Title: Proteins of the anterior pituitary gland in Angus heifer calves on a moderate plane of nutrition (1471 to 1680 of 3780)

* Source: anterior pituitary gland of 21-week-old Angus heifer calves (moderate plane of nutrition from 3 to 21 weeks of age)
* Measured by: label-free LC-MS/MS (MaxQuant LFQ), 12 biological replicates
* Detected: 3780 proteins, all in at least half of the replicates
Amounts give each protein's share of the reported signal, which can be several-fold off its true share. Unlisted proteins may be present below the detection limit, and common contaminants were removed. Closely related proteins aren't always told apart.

gene	protein_name	amount (ppm)
IAH1	Isoamyl acetate-hydrolyzing esterase 1 homolog	87
EIF3J	Eukaryotic translation initiation factor 3 subunit J	87
LOC515358	Malignant T-cell-amplified sequence	87
HAGH	Hydroxyacylglutathione hydrolase, mitochondrial	87
TIPRL	TIP41, TOR signaling pathway regulator-like (S. cerevisiae)	87
PREP	Prolyl endopeptidase	87
CELSR2	Uncharacterized protein	87
PDCD6	PDCD6 protein	87
CDH2	Cadherin-2	87
TCAF1	TRPM8 channel-associated factor 1	86
HMGN1	Non-histone chromosomal protein HMG-14	86
OXSR1	Uncharacterized protein	86
MRC2	Uncharacterized protein	86
PABPC4	Polyadenylate-binding protein	86
NPLOC4	Uncharacterized protein	86
VPS4B	Vacuolar protein sorting-associated protein 4B	86
VPS36	Vacuolar protein-sorting-associated protein 36	86
ARFIP1	Uncharacterized protein	86
SNRPA1	SNRPA1 protein	86
DPM1	Dolichol-phosphate mannosyltransferase subunit 1	86
KGD4	Alpha-ketoglutarate dehydrogenase component 4	86
FAHD2A/FAHD2B	Oxaloacetate tautomerase FAHD2A, mitochondrial	86
SNRNP40	U5 small nuclear ribonucleoprotein 40 kDa protein	86
PTPN11	Tyrosine-protein phosphatase non-receptor type	86
HTATSF1	Uncharacterized protein	85
NDUFA8	NADH dehydrogenase [ubiquinone] 1 alpha subcomplex subunit 8	85
NDUFB9	NADH dehydrogenase [ubiquinone] 1 beta subcomplex subunit 9	85
LIN7C	Protein lin-7 homolog C	85
NPEPL1	Uncharacterized protein	85
KIFBP	KIF-binding protein	85
SNAP91	Uncharacterized protein	85
COX7A1	Cytochrome c oxidase subunit 7A1, mitochondrial	85
ABCF1	Uncharacterized protein	85
CLIC1	Chloride intracellular channel protein 1	85
DNAJC10	DnaJ homolog subfamily C member 10	85
PPP1R12A	Uncharacterized protein	84
PPP2CA	Serine/threonine-protein phosphatase 2A catalytic subunit alpha isoform	84
VAMP3	Vesicle-associated membrane protein 3	84
EHD2	EH-domain containing 2	84
Q2KIU3	Protein HP-25 homolog 2	84
CTPS2	CTP synthase 2	84
ACAD8	Isobutyryl-CoA dehydrogenase, mitochondrial	84
CAMK2B	Calcium/calmodulin-dependent protein kinase type II subunit beta	84
COPS7A	Uncharacterized protein	83
POFUT2	Uncharacterized protein	83
ARMT1	Damage-control phosphatase ARMT1	83
SMARCA5	Uncharacterized protein	83
MTAP	S-methyl-5'-thioadenosine phosphorylase	83
KIF5C	Kinesin-like protein	83
TOP1	Uncharacterized protein	83
TPPP3	Tubulin polymerization-promoting protein family member 3	83
ADK	Uncharacterized protein	83
STXBP5	Uncharacterized protein	83
ERO1A	ERO1-like protein alpha	82
CTNNA2	CTNNA2 protein	82
HIBCH	3-hydroxyisobutyryl-CoA hydrolase, mitochondrial	82
STIM1	Stromal interaction molecule 1	82
ATP5MK	ATP synthase F(0) complex subunit k, mitochondrial	82
LSM2	LSM2 protein	82
ACAA1	Acetyl-Coenzyme A acyltransferase 1	82
U2AF1	Splicing factor U2AF 35 kDa subunit	82
TCEA1	Transcription elongation factor A protein 1	81
ATXN10	Ataxin-10	81
MTCH1	MTCH1 protein	81
DPP3	Dipeptidyl peptidase 3	81
OCRL	Uncharacterized protein	81
POLR2B	DNA-directed RNA polymerase II subunit RPB2	81
TENM4	Uncharacterized protein	81
FAM98B	Uncharacterized protein	81
CBR1	Carbonyl reductase [NADPH] 1	81
CHCHD3	MICOS complex subunit MIC19	81
PRPSAP2	Phosphoribosyl pyrophosphate synthase-associated protein 2	81
HTRA1	Serine protease HTRA1	80
CNP	2',3'-cyclic-nucleotide 3'-phosphodiesterase	80
GYG1	Uncharacterized protein	80
SLC25A13	Uncharacterized protein	80
NDUFS2	NADH dehydrogenase [ubiquinone] iron-sulfur protein 2, mitochondrial	80
PRPF6	Pre-mRNA-processing factor 6	80
DCTN4	Uncharacterized protein	80
AFDN	Uncharacterized protein	80
ZW10	Centromere/kinetochore protein zw10	80
OAS1X	Uncharacterized protein	80
PDCD5	Programmed cell death protein 5	80
NDUFA13	NADH dehydrogenase [ubiquinone] 1 alpha subcomplex subunit 13	80
FAM129B	Protein Niban 2	80
MPRIP	Uncharacterized protein	79
PFN2	Profilin-2	79
SNTB2	SNTB2 protein	79
NEDD8	Ubiquitin-like protein NEDD8	79
LSM8	U6 snRNA-associated Sm-like protein LSm8	79
GSPT1	G1 to S phase transition 1	78
AP1M1	AP-1 complex subunit mu-1	78
SPCS3	Signal peptidase complex subunit 3	78
DNAJC8	Uncharacterized protein	78
ATP1A2	Sodium/potassium-transporting ATPase subunit alpha-2	78
STOM	Uncharacterized protein	78
ABHD10	Palmitoyl-protein thioesterase ABHD10, mitochondrial	78
PPP3CA	Protein phosphatase 3 catalytic subunit alpha	77
CRKL	Uncharacterized protein	77
NDUFV2	NADH dehydrogenase [ubiquinone] flavoprotein 2, mitochondrial	77
A6QQF5	Quinone oxidoreductase-like protein 2	77
DDT	D-dopachrome decarboxylase	77
EIF3M	Eukaryotic translation initiation factor 3 subunit M	77
GNA11	Guanine nucleotide-binding protein subunit alpha-11	77
ETF1	Eukaryotic peptide chain release factor subunit 1	77
PFAS	Uncharacterized protein	77
SMCHD1	Uncharacterized protein	76
RPA1	Replication protein A1, 70kDa	76
NDUFA6	NADH dehydrogenase [ubiquinone] 1 alpha subcomplex subunit 6	76
AIMP2	Aminoacyl tRNA synthase complex-interacting multifunctional protein 2	76
PYCR1	Pyrroline-5-carboxylate reductase 1, mitochondrial	76
OSTF1	Osteoclast-stimulating factor 1	76
RARRES1	Retinoic acid receptor responder (Tazarotene induced) 1	76
FOCAD	Uncharacterized protein	76
RTN3	Reticulon-3	76
LYPLA1	Acyl-protein thioesterase 1	76
RBM8A	RNA-binding protein 8A	76
CUL3	Uncharacterized protein	75
FNDC1	Uncharacterized protein	75
RAB35	Uncharacterized protein	75
PDLIM1	PDZ and LIM domain protein 1	75
TCERG1	Uncharacterized protein	75
GCDH	Glutaryl-CoA dehydrogenase, mitochondrial	75
NMT1	Glycylpeptide N-tetradecanoyltransferase	75
ABHD11	sn-1-specific diacylglycerol lipase ABHD11	75
DMXL2	Uncharacterized protein	75
GPRIN1	Uncharacterized protein	75
GNS	N-acetylglucosamine-6-sulfatase	75
ARPC5	Actin-related protein 2/3 complex subunit 5	75
UCHL5	Ubiquitin carboxyl-terminal hydrolase isozyme L5	75
TMX3	TMX3 protein	74
PABPN1	Polyadenylate-binding protein 2	74
SMU1	WD40 repeat-containing protein SMU1	74
PRPSAP1	Phosphoribosyl pyrophosphate synthase-associated protein 1	74
ADRM1	Proteasomal ubiquitin receptor ADRM1	74
PTRF	Caveolae associated protein 1	74
DPYD	Dihydropyrimidine dehydrogenase	74
PCCB	Propionyl-CoA carboxylase beta chain, mitochondrial	74
PLOD1	Procollagen-lysine,2-oxoglutarate 5-dioxygenase 1	74
EML4	Uncharacterized protein	73
BCAT1	Branched-chain-amino-acid aminotransferase	73
GOLGA5	GOLGA5 protein	73
POU1F1	Pituitary-specific positive transcription factor 1	73
GNL1	Uncharacterized protein	73
MYO5A	Uncharacterized protein	73
TSHB	Thyrotropin subunit beta	73
TXNDC12	Thioredoxin domain-containing protein 12	73
CYB5B	CYB5B protein	73
RRAS	Related RAS viral (R-ras) oncogene homolog	73
GMFB	Glia maturation factor beta	73
TM9SF2	Transmembrane 9 superfamily member	72
GALK1	Galactokinase	72
GBF1	Uncharacterized protein	72
USP47	Uncharacterized protein	72
TIAL1	Uncharacterized protein	72
RAB3B	Ras-related protein Rab-3B	72
SEL1L	Uncharacterized protein	72
PLOD3	Uncharacterized protein	72
PRCP	Lysosomal Pro-X carboxypeptidase	72
NIPSNAP3A	Uncharacterized protein	72
XPO7	XPO7 protein	72
FBLN1	Fibulin-1	72
NUDT9	NUDT9 protein	71
AMPD2	AMP deaminase	71
PAPSS1	3-phosphoadenosine 5-phosphosulfate synthase 1	71
SEPTIN10	Septin-10	71
IST1	IST1 homolog	71
CPD	Uncharacterized protein	71
EIF4G2	Eukaryotic translation initiation factor 4 gamma 2	71
DNAJB1	DnaJ homolog subfamily B member 1	71
SUMO3	Small ubiquitin-related modifier 3	70
ACSL6	Acyl-CoA synthetase long-chain family member 6	70
VPS26A	Vacuolar protein sorting-associated protein 26A	70
ZNF207	Uncharacterized protein	70
PHIP	Uncharacterized protein	70
EIF6	Eukaryotic translation initiation factor 6	70
SYN1	Synapsin-1	70
ANKFY1	Uncharacterized protein	70
CUL2	CUL2 protein	70
RAB5A	Ras-related protein Rab-5A	70
NDUFA5	NADH dehydrogenase [ubiquinone] 1 alpha subcomplex subunit 5	70
KANK1	Uncharacterized protein	70
PSAT1	Phosphoserine aminotransferase	69
PECR	Uncharacterized protein	69
MTX2	MTX2 protein	69
STX4	Syntaxin-4	69
ENPP4	Bis(5'-adenosyl)-triphosphatase ENPP4	69
MON2	Uncharacterized protein	69
TIMM9	Mitochondrial import inner membrane translocase subunit Tim9	69
RTCA	RNA 3'-terminal phosphate cyclase	69
TP53I11	Tumor protein p53-inducible protein 11	69
SFXN3	Sideroflexin-3	68
GTPBP1	GTP-binding protein 1	68
NAPG	Gamma-soluble NSF attachment protein	68
CDK5RAP3	Uncharacterized protein	68
NASP	Nuclear autoantigenic sperm protein	68
UMPS	Uridine 5'-monophosphate synthase	68
LSM6	LSM6 homolog, U6 small nuclear RNA associated (S. cerevisiae)	68
TNR	Uncharacterized protein	68
G5E5D5	Uncharacterized protein	68
PTPRN2	Protein tyrosine phosphatase receptor type N2	68
DLG1	Uncharacterized protein	68
PRPF31	Uncharacterized protein	68
ABHD16A	Phosphatidylserine lipase ABHD16A	68
DYNLRB1	Dynein light chain roadblock-type 1	68
APOO	MICOS complex subunit MIC26	68
PGP	Glycerol-3-phosphate phosphatase	68
LAMTOR5	Ragulator complex protein LAMTOR5	68
NUP210	Uncharacterized protein	67
RAB8A	Ras-related protein Rab-8A	67